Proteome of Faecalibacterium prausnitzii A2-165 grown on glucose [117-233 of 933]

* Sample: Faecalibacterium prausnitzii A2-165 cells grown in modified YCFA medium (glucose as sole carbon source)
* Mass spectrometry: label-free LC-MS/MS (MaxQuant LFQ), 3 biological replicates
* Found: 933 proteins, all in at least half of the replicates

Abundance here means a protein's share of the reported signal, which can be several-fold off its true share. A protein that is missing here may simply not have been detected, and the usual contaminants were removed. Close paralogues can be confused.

Rank	Gene	Protein name	Share (%)
117	dnaK	Chaperone protein DnaK	0.2
118	rplR	50S ribosomal protein L18	0.19
119	FAEPRAA2165_01965	Uncharacterized protein	0.19
120	pnp	Polyribonucleotide nucleotidyltransferase	0.19
121	nagB	Glucosamine-6-phosphate deaminase	0.19
122	rpoB	DNA-directed RNA polymerase subunit beta	0.19
123	glgP	Alpha-1,4 glucan phosphorylase	0.19
124	rplS	50S ribosomal protein L19	0.18
125	rpoC	DNA-directed RNA polymerase subunit beta	0.18
126	FAEPRAA2165_02616	Peptidyl-prolyl cis-trans isomerase	0.18
127	pyrI	Aspartate carbamoyltransferase regulatory chain	0.18
128	rpsI	30S ribosomal protein S9	0.18
129	uxaC	Uronate isomerase	0.18
130	nagA	N-acetylglucosamine-6-phosphate deacetylase	0.17
131	rfbD	dTDP-4-dehydrorhamnose reductase	0.17
132	FAEPRAA2165_01983	Uncharacterized protein	0.17
133	greA	Transcription elongation factor GreA	0.16
134	FAEPRAA2165_02925	Urocanate reductase	0.16
135	dapA	4-hydroxy-tetrahydrodipicolinate synthase	0.16
136	FAEPRAA2165_01707	4Fe-4S binding domain protein	0.16
137	ileS	Isoleucine--tRNA ligase	0.16
138	guaA	GMP synthase [glutamine-hydrolyzing]	0.16
139	accA	Acetyl-coenzyme A carboxylase carboxyl transferase subunit alpha	0.16
140	FAEPRAA2165_00288	Uncharacterized protein	0.16
141	rpsF	30S ribosomal protein S6	0.16
142	FAEPRAA2165_01713	Twitching motility protein PilT	0.16
143	FAEPRAA2165_00008	Trypsin	0.16
144	groL	60 kDa chaperonin	0.15
145	FAEPRAA2165_02436	Tat pathway signal sequence domain protein	0.15
146	hpt	Hypoxanthine phosphoribosyltransferase	0.15
147	lysS	Lysine--tRNA ligase	0.15
148	pta	Phosphate acetyltransferase	0.15
149	FAEPRAA2165_00034	Transketolase, thiamine diphosphate binding domain protein	0.15
150	FAEPRAA2165_01431	Uncharacterized protein	0.15
151	FAEPRAA2165_00033	Transketolase, pyridine binding domain protein	0.15
152	glgC	Glucose-1-phosphate adenylyltransferase	0.15
153	yajC	Preprotein translocase, YajC subunit	0.15
154	dapL	LL-diaminopimelate aminotransferase	0.15
155	FAEPRAA2165_00118	Peptidase, M24 family	0.15
156	FAEPRAA2165_02983	Uncharacterized protein	0.14
157	purA	Adenylosuccinate synthetase	0.14
158	FAEPRAA2165_00475	Tat pathway signal sequence domain protein	0.14
159	FAEPRAA2165_00263	R3H domain protein	0.14
160	FAEPRAA2165_00515	Uncharacterized protein	0.14
161	rpsO	30S ribosomal protein S15	0.14
162	FAEPRAA2165_01138	ABC transporter, ATP-binding protein	0.14
163	pyrE	Orotate phosphoribosyltransferase	0.14
164	nusG	Transcription termination/antitermination protein NusG	0.14
165	FAEPRAA2165_02759	CobW/P47K family protein	0.14
166	iscS	Cysteine desulfurase	0.14
167	FAEPRAA2165_02638	Stage 0 sporulation protein A homolog	0.14
168	FAEPRAA2165_00495	Uncharacterized protein	0.13
169	fabG	3-oxoacyl-[acyl-carrier-protein] reductase	0.13
170	glgD	Glucose-1-phosphate adenylyltransferase, GlgD subunit	0.13
171	FAEPRAA2165_03474	Peptidylprolyl isomerase	0.13
172	FAEPRAA2165_01686	Uncharacterized protein	0.13
173	FAEPRAA2165_03096	ABC transporter, ATP-binding protein	0.13
174	FAEPRAA2165_00745	UTP--glucose-1-phosphate uridylyltransferase	0.13
175	typA	GTP-binding protein TypA	0.13
176	rplI	50S ribosomal protein L9	0.12
177	rfbC	dTDP-4-dehydrorhamnose 3,5-epimerase	0.12
178	feoB	Ferrous iron transport protein B	0.12
179	FAEPRAA2165_01120	Toxic anion resistance protein TelA	0.12
180	FAEPRAA2165_03436	EDD domain protein, DegV family	0.12
181	FAEPRAA2165_02446	tRNA ligases class II (D, K and N)	0.12
182	accD	Acetyl-coenzyme A carboxylase carboxyl transferase subunit beta	0.12
183	eno	Enolase	0.12
184	clpP	ATP-dependent Clp protease proteolytic subunit	0.12
185	rpsL	30S ribosomal protein S12	0.12
186	FAEPRAA2165_01361	AICARFT/IMPCHase bienzyme	0.11
187	gpsA	Glycerol-3-phosphate dehydrogenase	0.11
188	FAEPRAA2165_02921	Efflux transporter, RND family, MFP subunit	0.11
189	rpmE	50S ribosomal protein L31	0.11
190	FAEPRAA2165_02447	Nucleic acid-binding domain protein	0.11
191	cysK	Cysteine synthase	0.11
192	ptsP	Phosphoenolpyruvate-protein phosphotransferase	0.11
193	deoC	Deoxyribose-phosphate aldolase	0.11
194	FAEPRAA2165_02918	SLH domain-containing protein	0.11
195	ptbA	PTS system, glucose subfamily, IIA component	0.11
196	atpH	ATP synthase subunit delta	0.11
197	nifU	Fe-S iron-sulfur cluster assembly protein, NifU family	0.11
198	FAEPRAA2165_02504	Uncharacterized protein	0.1
199	FAEPRAA2165_01367	Uncharacterized protein	0.1
200	FAEPRAA2165_03069	Oxidoreductase, 2-nitropropane dioxygenase family protein	0.1
201	fabH	3-oxoacyl-[acyl-carrier-protein] synthase 3	0.1
202	leuS	Leucine--tRNA ligase	0.1
203	FAEPRAA2165_00930	Metallo-beta-lactamase domain protein	0.1
204	FAEPRAA2165_03014	Uncharacterized protein	0.1
205	pyrH	Uridylate kinase	0.1
206	mgtE	Magnesium transporter MgtE	0.1
207	tatA	Sec-independent protein translocase protein TatA	0.1
208	serS	Seryl-tRNA synthetase	0.1
209	ytfJ	Sporulation protein YtfJ	0.1
210	FAEPRAA2165_01363	FGAR-AT_linker domain-containing protein	0.099
211	glmS	Glutamine--fructose-6-phosphate aminotransferase [isomerizing]	0.098
212	FAEPRAA2165_02742	Streptomycin adenylyltransferase	0.097
213	FAEPRAA2165_02643	Diguanylate cyclase (GGDEF) domain protein	0.097
214	LYS1	Saccharopine dehydrogenase	0.095
215	FAEPRAA2165_00425	Glycosyl hydrolase, family 1	0.095
216	FAEPRAA2165_03062	Oligoendopeptidase, M3 family	0.095
217	FAEPRAA2165_01537	Biotin-requiring enzyme	0.095
218	FAEPRAA2165_01511	Uncharacterized protein	0.095
219	FAEPRAA2165_03115	Tat pathway signal sequence domain protein	0.094
220	FAEPRAA2165_02358	Phosphofructokinase	0.094
221	FAEPRAA2165_02587	Glucokinase	0.094
222	FAEPRAA2165_01364	Putative phosphoribosylformylglycinamidine synthase	0.094
223	murD	UDP-N-acetylmuramoylalanine--D-glutamate ligase	0.093
224	FAEPRAA2165_00219	Uncharacterized protein	0.093
225	FAEPRAA2165_01345	AraC family transcriptional regulator	0.092
226	FAEPRAA2165_03085	ABC transporter, substrate-binding protein, family 3	0.092
227	FAEPRAA2165_02590	Sec-independent protein translocase protein TatB homolog	0.092
228	FAEPRAA2165_02784	ATPase family associated with various cellular activities (AAA)	0.092
229	FAEPRAA2165_00964	Lipoprotein	0.09
230	recA	Protein RecA	0.089
231	FAEPRAA2165_01975	Single-stranded DNA-binding protein	0.088
232	alaS	Alanine--tRNA ligase	0.087
233	secA	Protein translocase subunit SecA	0.086